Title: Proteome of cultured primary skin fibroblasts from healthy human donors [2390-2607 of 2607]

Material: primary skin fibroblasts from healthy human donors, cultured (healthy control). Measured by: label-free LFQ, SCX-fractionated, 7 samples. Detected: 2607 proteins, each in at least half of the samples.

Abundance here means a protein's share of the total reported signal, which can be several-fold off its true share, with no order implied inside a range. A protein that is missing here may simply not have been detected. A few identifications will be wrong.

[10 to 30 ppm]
- AARS2
- ACE
- ACOX2
- ADCY9
- AFG2B
- AFTPH
- AIFM2
- ANKIB1
- APBB1
- ARHGAP24
- ARHGAP5
- ARHGEF40
- ATG2B
- ATP7A
- AUP1
- BAG5
- BCAP31
- BCR
- BECN1
- BMP2K
- BORCS6
- C1S
- C7orf25
- CAPS
- CCDC91
- CCNDBP1
- CDK16
- CDK2
- CES2
- CLEC16A
- COPS7B
- COQ6
- CUL7
- DCAKD
- DDI2
- DDX20
- DHX30
- DHX36
- DHX38
- DIP2A
- DNAAF5
- DNMBP
- DVL2
- ELF1
- EPN2
- ERMP1
- EVA1B
- EVI5L
- FARP2
- FAT4
- FBXO3
- FCHSD1
- FNTA
- FOXK1
- GCLC
- GLMN
- GPKOW
- GTF2E2
- GUF1
- H2AC14/H2AC12/H2AJ/…
- HELZ
- HSD3B7
- IGF2BP3
- IGFBP3
- IKBKB
- IL6ST
- IQSEC1
- IRF2BPL
- ITPR3
- ITPRID2
- ITSN2
- JUND
- KCNMA1
- LIG1
- LIG3
- LRCH1
- MAP7D3
- MBLAC2
- METTL3
- MOCS3
- MRPL39
- MRPL44
- MRPS22
- MTMR14
- MVB12A
- NACC1
- NCDN
- NCOA2
- NELFCD
- NSMAF
- NUB1
- NUDT16
- NXF1
- OCC1
- OSBPL2
- PARD3
- PARP10
- PDZD8
- PDZRN3
- PEX5
- PLA2G4A
- PNKP
- PNPLA8
- POLR2M
- POSTN
- PPP2R3A
- PPP2R5A
- PPP4R3A
- PRKAG1
- PRKD2
- PRMT3
- PSEN1
- PTBP3
- PTPRM
- RAPGEF2
- RAPGEF6
- RBM26
- REPS1
- RFC1
- RNASEL
- SACS
- SBF1
- SCRN3
- SETD3
- SLC12A9
- SLC1A3
- SLC30A1
- SLC30A9
- SMG6
- SMU1
- SNX21
- SNX33
- SNX8
- SOAT1
- SOS1
- SP100
- SPECC1L
- SSBP1
- SSH1
- STAT5A
- STX2
- SVIL
- TAB2
- TBC1D13
- TMEM131
- TMUB2
- TNS2
- TOR1A
- TP53BP2
- TRAFD1
- TRIM2
- TSC1
- UBQLN4
- VCAN
- VPS39
- VPS8
- WASF1
- WDR48
- XPO4
- XRN2
- YARS2
- YTHDC2
- ZC3H7A
- ZFP36L2
- ZNF503/ZNF703

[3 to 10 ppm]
- AASDHPPT
- ABCB10
- ANGPTL2
- ANKRD50
- ANKZF1
- BBS2
- BLTP1
- BRD2
- CARMIL1
- CCNK
- CEP170B
- CHMP7
- ECSIT
- ENPP2
- EPB41L1
- FLCN
- IRAK1
- KATNB1
- KCMF1
- KIDINS220
- KIFAP3
- LARP6
- LONP2
- LRCH2
- MRPL14
- MZT2A/MZT2B
- NBEA
- NBEAL1
- NCKIPSD
- NCOA7
- NSRP1
- OS9
- OSCP1
- PDS5B
- PHPT1
- PLCD3
- POLR2A
- PRKAB2
- PTPN9
- RMDN2
- RTF2
- SBNO1
- SIAE
- SIRT1
- SLC41A3
- SUPT6H
- TBC1D10A
- TGFBR3
- TSEN34
- URGCP
- VPS37B
- VTI1B
- WDFY3